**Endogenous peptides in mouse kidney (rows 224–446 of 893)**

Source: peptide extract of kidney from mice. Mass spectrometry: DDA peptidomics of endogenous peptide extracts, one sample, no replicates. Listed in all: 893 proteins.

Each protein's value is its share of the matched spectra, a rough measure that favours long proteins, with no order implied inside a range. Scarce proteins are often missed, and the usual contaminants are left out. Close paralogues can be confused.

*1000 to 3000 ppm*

| gene | description |
| --- | --- |
| Alyref | THO complex subunit 4 |
| Cisd1 | CDGSH iron-sulfur domain-containing protein 1 |
| Cox5a | Cytochrome c oxidase subunit 5A, mitochondrial |
| Cox8a | Cytochrome c oxidase subunit 8A, mitochondrial |
| Cr1l | Complement component receptor 1-like protein |
| D8Ertd738e | Leydig cell tumor 10 kDa protein homolog |
| Gcdh | Glutaryl-CoA dehydrogenase, mitochondrial |
| Glud1 | Glutamate dehydrogenase 1, mitochondrial |
| Itgb1 | Integrin beta-1 |
| Letm1 | Mitochondrial proton/calcium exchanger protein |
| Mpc1 | Mitochondrial pyruvate carrier 1 |
| Pc | Pyruvate carboxylase, mitochondrial |
| Pccb | Propionyl-CoA carboxylase beta chain, mitochondrial |
| Ppp1cb | Serine/threonine-protein phosphatase PP1-beta catalytic subunit |
| Snrpd2 | Small nuclear ribonucleoprotein Sm D2 |
| Tfam | Transcription factor A, mitochondrial |
| Tmsb15l | Thymosin beta 15b like |
| Tpi1 | Triosephosphate isomerase |
| Uqcr11 | Cytochrome b-c1 complex subunit 10 |
| Uqcrh | Cytochrome b-c1 complex subunit 6, mitochondrial |

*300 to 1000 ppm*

| gene | protein |
| --- | --- |
| Abat | 4-aminobutyrate aminotransferase, mitochondrial |
| Abcd3 | ATP-binding cassette sub-family D member 3 |
| Acaa2 | 3-ketoacyl-CoA thiolase, mitochondrial |
| Acadl | Long-chain specific acyl-CoA dehydrogenase, mitochondrial |
| Acadm | Medium-chain specific acyl-CoA dehydrogenase, mitochondrial |
| Acadvl | Very long-chain specific acyl-CoA dehydrogenase, mitochondrial |
| Acly | ATP-citrate synthase |
| Acnat2 | Acyl-coenzyme A amino acid N-acyltransferase 2 |
| Acot13 | Acyl-coenzyme A thioesterase 13 |
| Acss1 | Acetyl-coenzyme A synthetase 2-like, mitochondrial |
| Acy1 | Aminoacylase-1 |
| Adh1 | Alcohol dehydrogenase 1 |
| Ahcyl2 | Putative adenosylhomocysteinase 3 |
| Aif1l | Allograft inflammatory factor 1-like |
| Ak2 | Adenylate kinase 2, mitochondrial |
| Akap12 | A-kinase anchor protein 12 |
| Akr1b1 | Aldo-keto reductase family 1 member B1 |
| Akt1s1 | Proline-rich AKT1 substrate 1 |
| Aldh6a1 | Methylmalonate-semialdehyde/malonate-semialdehyde dehydrogenase [acylating], mitochondrial |
| Ankfy1 | Rabankyrin-5 |
| Ap3b1 | AP-3 complex subunit beta-1 |
| Arfgap2 | ADP-ribosylation factor GTPase-activating protein 2 |
| Atp5f1e | ATP synthase F(1) complex subunit epsilon, mitochondrial |
| Atp5me | ATP synthase F(0) complex subunit e, mitochondrial |
| Atp5mg | ATP synthase F(0) complex subunit g, mitochondrial |
| Atp6v1b1 | V-type proton ATPase subunit B, kidney isoform |
| Atp6v1d | V-type proton ATPase subunit D |
| Atp6v1g3 | V-type proton ATPase subunit G 3 |
| Atp6v1h | V-type proton ATPase subunit H |
| Bglap | Osteocalcin |
| Bphl | Serine hydrolase BPHL |
| Bpnt1 | 3'(2'),5'-bisphosphate nucleotidase 1 |
| Bzw1 | eIF5-mimic protein 2 |
| Ca2 | Carbonic anhydrase 2 |
| Ca3 | Carbonic anhydrase 3 |
| Calr | Calreticulin |
| Capns1 | Calpain small subunit 1 |
| Cavin2 | Caveolae-associated protein 2 |
| Cdh16 | Cadherin-16 |
| Cdv3 | Protein CDV3 |
| Ces2c | Acylcarnitine hydrolase |
| Clta | Clathrin light chain A |
| Clybl | Citramalyl-CoA lyase, mitochondrial |
| Cnn2 | Calponin-2 |
| Cobll1 | Cordon-bleu protein-like 1 |
| Col1a2 | Collagen alpha-2(I) chain |
| Col6a1 | Collagen alpha-1(VI) chain |
| Copa | Coatomer subunit alpha |
| Coq6 | Ubiquinone biosynthesis monooxygenase COQ6, mitochondrial |
| Coq9 | Ubiquinone biosynthesis protein COQ9, mitochondrial |
| Crat | Carnitine O-acetyltransferase |
| Crip1 | Cysteine-rich protein 1 |
| Cryz | Quinone oxidoreductase |
| Csnk2b | Casein kinase II subunit beta |
| Ctsa | Lysosomal protective protein |
| Ctsl | Procathepsin L |
| Ctsz | Cathepsin Z |
| Dbt | Lipoamide acyltransferase component of branched-chain alpha-keto acid dehydrogenase complex, mitochondrial |
| Dcxr | L-xylulose reductase |
| Ddost | Dolichyl-diphosphooligosaccharide--protein glycosyltransferase 48 kDa subunit |
| Dhrs1 | Dehydrogenase/reductase SDR family member 1 |
| Dhrs4 | Dehydrogenase/reductase SDR family member 4 |
| Dld | Dihydrolipoyl dehydrogenase, mitochondrial |
| Dnajb11 | DnaJ homolog subfamily B member 11 |
| Dnajc5 | DnaJ homolog subfamily C member 5 |
| Dnase2 | Deoxyribonuclease-2-alpha |
| Dync1h1 | Cytoplasmic dynein 1 heavy chain 1 |
| Echs1 | Enoyl-CoA hydratase, mitochondrial |
| Eef2 | Elongation factor 2 |
| Eps8l2 | Epidermal growth factor receptor kinase substrate 8-like protein 2 |
| Espn | Espin |
| Etfa | Electron transfer flavoprotein subunit alpha, mitochondrial |
| Ethe1 | Persulfide dioxygenase ETHE1, mitochondrial |
| Ftl1 | Ferritin light chain 1 |
| Fxyd2 | Sodium/potassium-transporting ATPase subunit gamma |
| Galk2 | N-acetylgalactosamine kinase |
| Gatd3 | Glutamine amidotransferase-like class 1 domain-containing protein 3, mitochondrial |
| Glb1 | Beta-galactosidase |
| Glrx5 | Glutaredoxin-related protein 5, mitochondrial |
| Glyat | Glycine N-acyltransferase |
| Gnpda2 | Glucosamine-6-phosphate deaminase 2 |
| Got2 | Aspartate aminotransferase, mitochondrial |
| Gstk1 | Glutathione S-transferase kappa 1 |
| Guk1 | Guanylate kinase |
| Gypc | Glycophorin-C |
| H1-3 | Histone H1.3 |
| H1-4 | Histone H1.4 |
| Hadha | Trifunctional enzyme subunit alpha, mitochondrial |
| Hexim1 | Protein HEXIM1 |
| Hmgn1 | Non-histone chromosomal protein HMG-14 |
| Hmgn2 | Non-histone chromosomal protein HMG-17 |
| Hnrnpa2b1 | Heterogeneous nuclear ribonucleoproteins A2/B1 |
| Hspa12a | Heat shock 70 kDa protein 12A |
| Hspa1a | Heat shock 70 kDa protein 1A |
| Hspa8 | Heat shock cognate 71 kDa protein |
| Idh2 | Isocitrate dehydrogenase [NADP], mitochondrial |
| Idh3a | Isocitrate dehydrogenase [NAD] subunit alpha, mitochondrial |
| Iqgap1 | Ras GTPase-activating-like protein IQGAP1 |
| Itpr1 | Inositol 1,4,5-trisphosphate-gated calcium channel ITPR1 |
| Jpt2 | Jupiter microtubule associated homolog 2 |
| Klc4 | Kinesin light chain 4 |
| Kmo | Kynurenine 3-monooxygenase |
| Krt7 | Keratin, type II cytoskeletal 7 |
| Ldhb | L-lactate dehydrogenase B chain |
| Lipa | Lysosomal acid lipase/cholesteryl ester hydrolase |
| Lmna | Prelamin-A/C |
| Lonp2 | Lon protease homolog 2, peroxisomal |
| Lrba | Lipopolysaccharide-responsive and beige-like anchor protein |
| Lyrm2 | LYR motif-containing protein 2 |
| Mccc1 | Methylcrotonoyl-CoA carboxylase subunit alpha, mitochondrial |
| Mccc2 | Methylcrotonoyl-CoA carboxylase beta chain, mitochondrial |
| Mcrip2 | MAPK regulated corepressor interacting protein 2 |
| Mdh1 | Malate dehydrogenase, cytoplasmic |
| Mpp1 | 55 kDa erythrocyte membrane protein |
| Mrpl11 | Large ribosomal subunit protein uL11m |
| Mrpl17 | Large ribosomal subunit protein bL17m |
| Mrpl23 | Large ribosomal subunit protein uL23m |
| Mrpl27 | Large ribosomal subunit protein bL27m |
| Mrps16 | Small ribosomal subunit protein bS16m |
| Msrb1 | Methionine-R-sulfoxide reductase B1 |
| Mtatp8 | ATP synthase F(0) complex subunit 8 |
| Mthfd1 | C-1-tetrahydrofolate synthase, cytoplasmic |
| Mtres1 | Mitochondrial transcription rescue factor 1 |
| Myo6 | Unconventional myosin-VI |
| Naa30 | N-alpha-acetyltransferase 30 |
| Nap1l4 | Nucleosome assembly protein 1-like 4 |
| Napsa | Napsin-A |
| Nat8f3 | N-acetyltransferase family 8 member 3 |
| Ndufa3 | NADH dehydrogenase [ubiquinone] 1 alpha subcomplex subunit 3 |
| Ndufa7 | NADH dehydrogenase [ubiquinone] 1 alpha subcomplex subunit 7 |
| Ndufab1 | Acyl carrier protein, mitochondrial |
| Ndufb11 | NADH dehydrogenase [ubiquinone] 1 beta subcomplex subunit 11, mitochondrial |
| Ndufv1 | NADH dehydrogenase [ubiquinone] flavoprotein 1, mitochondrial |
| Nit2 | Omega-amidase NIT2 |
| Nme2 | Nucleoside diphosphate kinase B |
| Nqo1 | NAD(P)H dehydrogenase [quinone] 1 |
| Nudt4 | Diphosphoinositol polyphosphate phosphohydrolase 2 |
| Oat | Ornithine aminotransferase, mitochondrial |
| Pafah1b3 | Platelet-activating factor acetylhydrolase IB subunit alpha1 |
| Pah | Phenylalanine-4-hydroxylase |
| Pak2 | Serine/threonine-protein kinase PAK 2 |
| Pcbp1 | Poly(rC)-binding protein 1 |
| Pdia5 | Protein disulfide-isomerase A5 |
| Pdzk1 | Na(+)/H(+) exchange regulatory cofactor NHE-RF3 |
| Phb2 | Prohibitin-2 |
| Pkm | Pyruvate kinase PKM |
| Prdx3 | Thioredoxin-dependent peroxide reductase, mitochondrial |
| Psmd2 | 26S proteasome non-ATPase regulatory subunit 2 |
| Psmd7 | 26S proteasome non-ATPase regulatory subunit 7 |
| Ptms | Parathymosin |
| Ren1 | Renin-1 |
| Retsat | All-trans-retinol 13,14-reductase |
| Rmnd1 | Required for meiotic nuclear division protein 1 homolog |
| Rpl15 | Large ribosomal subunit protein eL15 |
| Rpl19 | Large ribosomal subunit protein eL19 |
| Rpl29 | Large ribosomal subunit protein eL29 |
| Rpl30 | Large ribosomal subunit protein eL30 |
| Rps11 | Small ribosomal subunit protein uS17 |
| Rps18 | Small ribosomal subunit protein uS13 |
| Rps23 | Small ribosomal subunit protein uS12 |
| Rps24 | Small ribosomal subunit protein eS24 |
| Rps25 | Small ribosomal subunit protein eS25 |
| Rps27a | Ubiquitin-ribosomal protein eS31 fusion protein |
| Rps29 | Small ribosomal subunit protein uS14 |
| Rps5 | Small ribosomal subunit protein uS7 |
| Rraga | Ras-related GTP-binding protein A |
| Sdhb | Succinate dehydrogenase [ubiquinone] iron-sulfur subunit, mitochondrial |
| Sec61b | Protein transport protein Sec61 subunit beta |
| Septin9 | Septin-9 |
| Serbp1 | SERPINE1 mRNA-binding protein 1 |
| Serpina1e | Alpha-1-antitrypsin 1-5 |
| Serpinf2 | Alpha-2-antiplasmin |
| Slc22a6 | Solute carrier family 22 member 6 |
| Slc25a11 | Mitochondrial 2-oxoglutarate/malate carrier protein |
| Slc25a3 | Solute carrier family 25 member 3 |
| Slc29a3 | Equilibrative nucleoside transporter 3 |
| Slc4a1 | Band 3 anion transport protein |
| Slirp | SRA stem-loop-interacting RNA-binding protein, mitochondrial |
| Snap23 | Synaptosomal-associated protein 23 |
| Snx1 | Sorting nexin-1 |
| Snx3 | Sorting nexin-3 |
| Sod1 | Superoxide dismutase [Cu-Zn] |
| Sra1 | Steroid receptor RNA activator 1 |
| Srp54 | Signal recognition particle subunit SRP54 |
| Stk39 | STE20/SPS1-related proline-alanine-rich protein kinase |
| Tcof1 | Treacle protein |
| Thumpd3 | tRNA (guanine(6)-N(2))-methyltransferase THUMP3 |
| Tma7 | Translation machinery-associated protein 7 |
| Tmem192 | Transmembrane protein 192 |
| Tomm20 | Mitochondrial import receptor subunit TOM20 homolog |
| Tomm7 | Mitochondrial import receptor subunit TOM7 homolog |
| Tpd52 | Tumor protein D52 |
| Tpm3-rs7 | Tropomyosin 3, related sequence 7 |
| Ttc36 | Tetratricopeptide repeat protein 36 |
| Ttr | Transthyretin |
| Tufm | Elongation factor Tu, mitochondrial |
| Tysnd1 | Peroxisomal leader peptide-processing protease |
| Uqcr10 | Cytochrome b-c1 complex subunit 9 |
| Vcp | Transitional endoplasmic reticulum ATPase |
| Vdac2 | Non-selective voltage-gated ion channel VDAC2 |
| Vil1 | Villin-1 |
| Ybx1 | Y-box-binding protein 1 |
| Ykt6 | Synaptobrevin homolog YKT6 |